## Mus musculus Delta(24)-sterol reductase (Dhcr24)

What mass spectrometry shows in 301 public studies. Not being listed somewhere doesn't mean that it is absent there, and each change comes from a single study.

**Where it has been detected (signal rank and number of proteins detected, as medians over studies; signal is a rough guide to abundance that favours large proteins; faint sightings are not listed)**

- Y1 cells — #520 of 3400 (1 study)
- paw skin — #1000 of 6900 (2 studies, 900 to 1100)
- MH22a cells — #1400 of 6300 (1 study)
- dorsal root ganglion — #1600 of 7900 (3 studies, 1300 to 1700)
- mast cells — #1500 of 6600 (1 study)
- hepatocytes — #1600 of 6600 (3 studies, 1400 to 2000)
- liver — #1400 of 5100 (81 studies, middle half 1000 to 1600)
- lymph node fibroblastic reticular cells — #1000 of 2800 (1 study)
- hippocampal neurons — #1700 of 7300 (2 studies, 1400 to 2000)
- small intestine epithelium — #1400 of 4200 (2 studies, 1300 to 1400)
- primary neurons — #2000 of 9200 (1 study)
- embryo — #1600 of 5700 (1 study)
- Hoxb8-derived neutrophils — #1400 of 3900 (1 study)
- macrophages — #1700 of 5500 (2 studies, 1300 to 2000)
- Ba/F3 cells — #1600 of 4900 (3 studies, 1500 to 1900)
- Hoxb8 progenitor cells — #1600 of 4800 (1 study)
- neural stem cells — #1800 of 6000 (2 studies, 1000 to 2700)
- colon epithelium (Mus musculus with Citrobacter rodentium) — #1900 of 6300 (1 study)
- LM3 cells — #1900 of 5800 (1 study)
- intestinal organoids — #1800 of 5300 (2 studies)
- gastric epithelial cells — #1700 of 4400 (1 study)
- bone marrow-derived macrophages — #2000 of 6300 (5 studies, 1200 to 4100)
- brainstem — #1500 of 3300 (1 study)
- head — #2000 of 5800 (1 study)
- spinal cord stem cell cultures — #2300 of 7700 (1 study)
- skin — #1300 of 2600 (3 studies, 760 to 1400)
- gastruloids — #1900 of 5000 (1 study)
- spinal cord neural stem cells — #2000 of 5400 (1 study)
- mixed forebrain culture — #1600 of 3300 (1 study)
- MEF cells — #2000 of 5100 (1 study)
- γδT17 cells — #2200 of 6100 (1 study)
- C2C12 cells — #2200 of 6100 (2 studies, 1400 to 2900)
- sciatic nerve — #2300 of 6700 (4 studies, 1100 to 3600)
- pancreatic cancer organoids — #2100 of 5100 (1 study)
- Th2 cells — #2500 of 7200 (2 studies, 1900 to 3000)
- hepatoma cells — #2700 of 8600 (1 study)
- posterior presomitic mesoderm — #2500 of 7400 (1 study)
- small intestine — #2500 of 6900 (1 study)
- Neuro-2a cells — #2500 of 6900 (3 studies, 2100 to 3700)
- pulmonary artery smooth muscle cells — #1400 of 2200 (1 study)
- cortical neurons — #2300 of 5500 (7 studies, 1200 to 4100)
- C2C12 myotubes — #1900 of 3800 (3 studies, 1500 to 2100)
- hematopoietic progenitor cells — #2500 of 6600 (1 study)
- Hepa 1-6 cells — #2500 of 6100 (2 studies, 2100 to 2800)
- cardiac outflow tract — #2500 of 6200 (1 study)
- retinal progenitor cells — #2200 of 4700 (1 study)
- NIH-3T3 cells — #2200 of 4900 (5 studies, 1600 to 2700)
- anterior presomitic mesoderm — #2800 of 7500 (1 study)
- colon epithelial cells — #2500 of 5800 (4 studies, 2000 to 3000)
- forebrain excitatory neurons — #2200 of 4700 (1 study)
- T cells — #2700 of 6800 (2 studies, 2600 to 2900)
- kidney — #2600 of 5900 (17 studies, middle half 2400 to 2800)
- fibroblasts — #3100 of 7900 (1 study)
- embryonic stem cells — #2500 of 5000 (22 studies, middle half 1800 to 2800)
- pluripotent stem cells — #2900 of 7000 (1 study)
- primary hepatocytes — #2400 of 4900 (2 studies, 1800 to 3100)
- intestine — #2500 of 5300 (2 studies, 1800 to 3300)
- cytotoxic T cells — #2800 of 6600 (5 studies, 2000 to 3900)
- colon — #3400 of 9400 (2 studies, 2600 to 4200)
- jejunum — #2600 of 5400 (3 studies, 2400 to 4300)
- primary myoblasts — #2300 of 4100 (1 study)
- somites — #3100 of 7500 (1 study)
- intestinal epithelial cells — #3200 of 7300 (1 study)
- Paneth cells (Mus musculus with Salmonella enterica) — #2500 of 4600 (1 study)
- stomach — #3300 of 7700 (3 studies, 2500 to 4000)
- Paneth cells — #2600 of 4600 (1 study)
- CD8+ T cells — #3200 of 6800 (7 studies, 1800 to 4600)
- pancreatic cancer cells — #3300 of 7100 (1 study)
- CD4+ T cells — #3400 of 7200 (4 studies, 2500 to 4200)
- activated B cells — #3600 of 7800 (2 studies, 3500 to 3700)
- muscle — #2500 of 3500 (1 study)
- cultured hippocampal neurons — #2800 of 4400 (1 study)
- large intestine — #3600 of 7300 (1 study)
- B16-F10 cells — #3600 of 7400 (1 study)
- spinal cord — #3100 of 5300 (2 studies, 1400 to 4900)
- kidney tubules — #3500 of 6600 (1 study)
- B16 cells — #3300 of 5600 (1 study)
- preosteoclasts — #3300 of 5600 (1 study)
- ML-1 cells — #3700 of 7000 (1 study)
- lung — #4000 of 8200 (6 studies, 2100 to 5000)
- activated CD4+ T cells — #2900 of 4400 (1 study)
- Hoxb8-derived macrophages — #3200 of 5100 (2 studies, 3000 to 3500)
- small cell lung cancer cells — #3400 of 5700 (1 study)
- CGR8 cells — #3500 of 6000 (1 study)
- ileum — #3600 of 6100 (1 study)
- glomerulus — #3300 of 5100 (2 studies, 2600 to 3900)
- tenocytes — #3600 of 6200 (1 study)
- embryonic fibroblasts — #3700 of 6500 (15 studies, middle half 2500 to 4100)
- brain — #3900 of 6900 (5 studies, 2600 to 5800)
- gonadal white adipocytes — #4100 of 7600 (1 study)
- thymus — #4300 of 7900 (2 studies, 3700 to 5000)
- glomeruli — #4800 of 9700 (1 study)
- proximal colon — #3800 of 5900 (1 study)
- cerebellum — #4100 of 6900 (1 study)
- lung fibroblasts — #4300 of 7100 (1 study)
- Th17 cells — #4000 of 6000 (1 study)
- cancer-associated fibroblasts — #3800 of 5500 (1 study)
- hippocampus — #4300 of 7200 (2 studies, 4200 to 4400)
- podocytes — #4400 of 7400 (1 study)
- distal colon — #4000 of 6000 (1 study)
- cerebral cortex — #4900 of 8600 (1 study)
- E0771 cells — #4100 of 6000 (1 study)
- N9 microglia — #4200 of 6300 (1 study)
- lymph node T cells — #4500 of 7000 (1 study)
- subcutaneous adipose tissue — #5000 of 8700 (1 study)
- mini-oocytes — #4200 of 6000 (1 study)
- thoracic aorta — #4800 of 7900 (1 study)
- pancreas — #4800 of 7400 (2 studies, 4700 to 4800)
- embryo head — #4900 of 7400 (1 study)
- visceral adipose tissue — #5400 of 8700 (1 study)
- testis — #5600 of 8900 (2 studies, 4600 to 6600)
- kidney glomerulus — #5600 of 8800 (1 study)
- brown adipose tissue — #5500 of 7900 (1 study)
- pancreatic islets — #5600 of 8500 (2 studies, 5600 to 5700)

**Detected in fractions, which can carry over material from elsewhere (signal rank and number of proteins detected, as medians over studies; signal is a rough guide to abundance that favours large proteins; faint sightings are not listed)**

- bone marrow, membranes — #700 of 8900 (1 study)
- small intestinal epithelial cells, membranes — #730 of 6400 (1 study)
- mesothelial cells, membranes — #770 of 6000 (1 study)
- lung, extracellular vesicles — #560 of 2600 (1 study)
- liver, mitochondria — #570 of 2700 (1 study)
- liver, cytoplasm — #940 of 6600 (1 study)
- intestine, integral membranes — #520 of 1900 (1 study)
- liver, nuclear extract — #960 of 6500 (1 study)
- cortical neuron soma, soma — #1100 of 5800 (1 study)
- cortical neuron neurites, neurites — #1300 of 4500 (1 study)
- C2C12 cells, cytoplasm — #2000 of 6900 (1 study)

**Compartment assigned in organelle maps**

- endoplasmic reticulum and golgi apparatus — E14TG2a cells

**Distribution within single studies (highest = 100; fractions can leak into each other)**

- liver 100, kidney 35, brain 14
- liver 100, kidney 34, brain 21
- liver 100, lung 83, stomach 64, kidney 57, down to brain 16
- paw skin 100, dorsal root ganglion 63, sciatic nerve 27, dorsal spinal cord 23
- fractions of neural stem cells: whole 100, nucleus 85, cytosol 37
- fractions of 4T1 cells: 2800 g pellet 100, motile vesicles 79, blebbisomes 56, large extracellular vesicles 31, down to small extracellular vesicles 7

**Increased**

- LPS + IL-4 stimulation vs naive — primary B cells from mouse lymph nodes, activated in culture — quantified only in LPS + IL-4 (n=3)
- activated vs naive — primary B cells from mouse lymph nodes — 44x (n=3)
- LPS and IL-4 (24 h) vs naive — CD19+ B cells sorted from lymph nodes of adult C57BL/6 mice — 20x (n=3)
- anti-CD40 (40 h) vs naive — B cells purified from lymph nodes of adult C57BL/6 mice — 14x (n=3)
- anti-CD40 + IL-4 (40 h) vs naive — B cells purified from lymph nodes of adult C57BL/6 mice — 43x (n=3)
- anti-IgM (40 h) vs naive — B cells purified from lymph nodes of adult C57BL/6 mice — 27x (n=3)
- anti-IgM + anti-CD40 (40 h) vs naive — B cells purified from lymph nodes of adult C57BL/6 mice — 39x (n=3); this study has 2 more such comparisons
- GATA-2 -77 enhancer mutant vs wild type — FACS-sorted blood progenitor cells from mice — 2.3x (n=3)
- methyl beta-cyclodextrin (24 h) vs vehicle — membrane fraction of bone marrow cells from INR leukemic mice cultured ex vivo — 1.5x (n=3)
- sorafenib vs DMSO — C2C12 mouse myotubes — 1.7x (n=3)
- CD3/CD28 stimulation for 48 h vs not stimulated, Foxk1 knockout — CD8+ T cells from wild-type mice — 4.1x (n=4)
- wild-type C. rodentium-attached cells (6 dpi) vs uninfected — EpCAM+ colonic epithelial cells sorted from distal colon of C57BL/6 mice — 1.5x (n=3)
- CRM12 C. rodentium-attached cells (6 dpi) vs uninfected — EpCAM+ colonic epithelial cells sorted from distal colon of C57BL/6 mice — 1.9x (n=3)
- 48 h of epiblast-like cell induction vs untreated — mouse embryonic stem cells (E14TG2a) differentiated towards epiblast-like cells — 2x (n=4)
- 72 h of epiblast-like cell induction vs untreated — mouse embryonic stem cells (E14TG2a) differentiated towards epiblast-like cells — 1.9x (n=4)
- epiblast-like stem cells (72 h) vs 2iL ground state — mouse E14Tg2a embryonic stem cells — 1.6x (n=3)
- 48 h vs 0 h — mouse embryonic stem cell-derived gastruloids — 1.5x (n=3)
- 72 h vs 0 h — mouse embryonic stem cell-derived gastruloids — 1.7x (n=3)
- 96 h vs 0 h — mouse embryonic stem cell-derived gastruloids — 1.5x (n=3)
- Slc6a6 (TauT) knockout vs wild type — Lin-negative leukemia stem cells sorted from spleens of leukemic mice — 2.5x (n=5)
- DEN-induced tumor vs nontumor tissue of DEN-treated mice — mitochondria isolated from liver of adult C3H/HeJ mice — 2x (n=9)
- Coasy ASO vs control ASO, both on CDAHFD — liver of mice — 1.6x (n=6)
- IMT vs vehicle, both on a high-fat diet — ultrapure mitochondria isolated from liver of adult male C57BL/6N mice on a high-fat diet — 1.6x (n=3)
- high-fat diet vs normal chow diet — liver of adult male C57BL/6J mice — 1.5x (n=2)
- osmotic stress (sucrose 450 mosm/L, 24 h) vs control medium, both mock transfected — mouse embryonic fibroblast (MEF) cells — 2.2x (n=5)
- osmotic stress (sucrose 450 mosm/L, 24 h) vs control medium, both Bpgm knockdown — mouse embryonic fibroblast (MEF) cells — 2.2x (n=5)
- ERK inhibitor (24 h) vs DMSO — primary myoblasts isolated from mouse gastrocnemius muscle and expanded in culture — 2.7x (n=3)
- fluvastatin pre-treatment vs none, both LPS + IL-4 in normal medium — splenic B cells from adult C57BL/6J mice — 2.4x (n=4)
- fluvastatin pre-treatment vs none, both LPS + IL-4 in cholesterol-free medium — splenic B cells from adult C57BL/6J mice — 1.5x (n=4)
- cholesterol-free vs normal medium, both LPS + IL-4 — splenic B cells from adult C57BL/6J mice — 2x (n=4)
- high-fat diet vs control diet — subcutaneous white adipose tissue of adult male C57BL/6 mice — 3x (n=6)
- cold (5 °C) vs thermoneutral (30 °C), 3 weeks — subcutaneous white adipose tissue of male C57BL/6J mice — 1.8x (n=5)
- high-fat diet vs control diet — visceral white adipose tissue of adult male C57BL/6 mice — 1.9x (n=6)
- high-fat diet in low responders vs control diet — visceral white adipose tissue of adult male C57BL/6 mice — 1.8x (n=6)

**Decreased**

- Eif4a1 knockout vs wild type — splenic B cells from Cd23-cre mice activated for 24 h on CD40L-expressing feeder cells with IL-4 — 3.6x (n=3)
- TLR9 ligand added vs none, in wild-type B cells stimulated with anti-IgM and anti-CD40 — splenic CD23+ B cells from mice, purified and stimulated in vitro — 1.4x (n=4)
- TLR9 ligand added vs none, in Rock1 knockout B cells stimulated with anti-IgM and anti-CD40 — splenic CD23+ B cells from mice, purified and stimulated in vitro — 1.5x (n=4)
- lysolecithin lesion at 7 dpi vs no injection — corpus callosum of mice — quantified only in 0 dpi control (n=4)
- lysolecithin lesion at 14 dpi vs no injection — corpus callosum of mice — quantified only in 0 dpi control (n=5)
- Beng50 vs untreated, wild-type cells — cultured mouse cells with wild-type ZNG1 — 2.4x (n=4)
- SCF (1 h) vs vehicle — ex vivo lumbar dorsal root ganglia of adult male C57BL/6 mice — 1.5x (n=5)
- medium from Atg7 knockout adipocytes vs medium from wild type adipocytes, both on high-fat diet — medium conditioned for 24 h by gonadal white adipose tissue adipocytes from high-fat-diet-fed mice — 1.7x (n=4)
- LPS (24 h) vs untreated, in wild type cells — immortalized adult-derived mouse microglial (IMG) cells — 2.1x (n=3)
- Slc33a1 knockout with empty vector vs Slc33a1 cDNA add-back — Slc33a1 knockout KPK mouse lung cancer cells — 1.7x (n=3)
- HPRT1 DsiRNA lipid nanoparticles vs no lipid nanoparticles, wild type — liver of mice — 2x (n=3)
- high-fat diet vs chow diet, both vehicle-treated — ultrapure mitochondria isolated from liver of adult male C57BL/6N mice on a high-fat diet vs ultrapure mitochondria isolated from liver of adult male C57BL/6N mice on a chow diet — 2x (n=3)
- advanced NASH (fibrotic) vs normal — liver of mice — 2.3x (n=8)
- bleomycin-induced fibrosis at day 28 vs healthy day 0 — lung tissue of mice — 1.6x (n=4)
- Neisseria OMVs (50 µg/mL, 24 h) vs PBS — mouse macrophages in culture — 2.1x (n=3)
- LPS (100 ng/ml, 24 h) vs untrained — macrophages differentiated in culture from mouse Hoxb8 progenitors with M-CSF — 1.8x (n=4)
- poly(I:C) (10 µg/ml, 24 h) vs untrained — macrophages differentiated in culture from mouse Hoxb8 progenitors with M-CSF — 2.6x (n=4)
- Ndufs4 knockout vs non-targeting control — allograft tumors of mouse melanoma cells grown in C57BL/6 mice — 1.5x (n=4)
- cycloheximide vs control — mouse NIH/3T3 fibroblasts — 3.2x (n=4)
- 14-week-old vs 4-week-old females — sciatic nerve of C57BL/6J mice — 3.8x (n=3)
- spared nerve injury vs sham surgery, 14 days after — sciatic nerve of 4-week-old male mice — 2x (n=6)
- imiquimod with vehicle gel vs vehicle gel only — back skin of adult mice — 2.9x (n=6)
- early pachytene vs zygotene spermatocytes — sorted male germ cells from mouse testis — 1.9x (n=3)

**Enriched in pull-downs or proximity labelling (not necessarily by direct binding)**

- PSD95 intrabody-TurboID vs control TurboID, wild-type mice, 6 months — biotinylated proteins captured from hippocampal CA1 pyramidal neurons of mice — quantified only in WT 6m PSD95 (n=4)

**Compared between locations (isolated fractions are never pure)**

- MoVes vs small EVs — extracellular vesicles from mouse 4T1 breast cancer cells — 12x higher (n=3)
- MoVes vs large EVs — extracellular vesicles from mouse 4T1 breast cancer cells — 2.3x higher (n=3)
- dorsal spinal cord vs dorsal root ganglia — Mus musculus — 2.7x lower (n=6)
- villi vs crypts, both pair-fed — Mus musculus — 2.4x higher (n=7)
- kidney vs brain — Mus musculus — 2.4x higher (n=2)
- kidney vs brain — Mus musculus — 1.6x higher (n=2)
- kidney vs liver, ZT4 — Mus musculus nuclear extract — 6.7x lower (n=3)
- kidney vs liver, ZT7 — Mus musculus nuclear extract — 3.4x lower (n=3)
- liver vs brain — Mus musculus — 6.9x higher (n=2)
- liver vs brain — Mus musculus — 4.8x higher (n=2)
- lung vs liver, ZT7 — Mus musculus nuclear extract — 5.3x lower (n=3)
- lung vs liver, ZT10 — Mus musculus nuclear extract — 10x lower (n=3)
- nucleus vs cytosol — mouse neural stem cells — 2.2x higher (n=4)
- epithelial cell-enriched fraction vs whole jejunum tissue — Mus musculus — 1.9x higher (n=9)